Caenorhabditis elegans aka-1 – A Kinase Anchor protein

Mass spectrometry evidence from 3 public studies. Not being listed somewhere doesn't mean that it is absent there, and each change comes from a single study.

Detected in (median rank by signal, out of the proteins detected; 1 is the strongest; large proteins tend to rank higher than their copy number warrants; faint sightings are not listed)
* young adult  no. 2300 of 5400 (1 study)
* whole organism  no. 3400 of 5300 (1 study)

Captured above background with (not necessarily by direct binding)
* DAF-16::TurboID pull-down vs control line pull-down, wild-type background [streptavidin pull-downs of biotinylated proteins from whole Caenorhabditis elegans animals]: quantified only in DAF-16 wild type (n=3)